Proteus mirabilis 5'-methylthioadenosine/S-adenosylhomocysteine nucleosidase (mtnN)

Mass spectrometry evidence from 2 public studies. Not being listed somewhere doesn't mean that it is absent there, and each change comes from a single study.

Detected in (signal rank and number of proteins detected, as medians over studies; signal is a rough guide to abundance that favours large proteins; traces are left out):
* biofilm (Proteus mirabilis with Escherichia coli)  #550 of 5300 (1 study)
* biofilm (Proteus mirabilis with Escherichia coli with Enterococcus faecalis)  #580 of 5700 (1 study)
* biofilm (Proteus mirabilis with Enterococcus faecalis)  #610 of 5000 (1 study)
* cultured cells  #770 of 1700 (1 study)